**Toxoplasma gondii Guanylate-binding protein (TGGT1_310220)**

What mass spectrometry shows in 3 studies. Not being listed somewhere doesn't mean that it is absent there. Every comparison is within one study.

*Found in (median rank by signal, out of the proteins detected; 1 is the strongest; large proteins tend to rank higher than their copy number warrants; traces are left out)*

* tachyzoites | rank 1700 of 4800 (2 studies, 940 to 2400)

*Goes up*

* 1% oxygen vs 21% oxygen, in parasites with wild-type TgPRO, in Toxoplasma gondii tachyzoites (RH dKU80 background) complemented with TgPRO, grown in human fibroblasts and isolated: 1.3-fold (n=3)
* 1% oxygen vs 21% oxygen, in parasites with RNA-binding-deficient TgPRO mutant, in Toxoplasma gondii tachyzoites (RH dKU80 background) complemented with TgPRO, grown in human fibroblasts and isolated: 1.4-fold (n=3)

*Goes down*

* iron depletion (deferoxamine) vs control, in Toxoplasma gondii GT1 tachyzoites purified from infected human foreskin fibroblast cultures: 2.1-fold (n=3)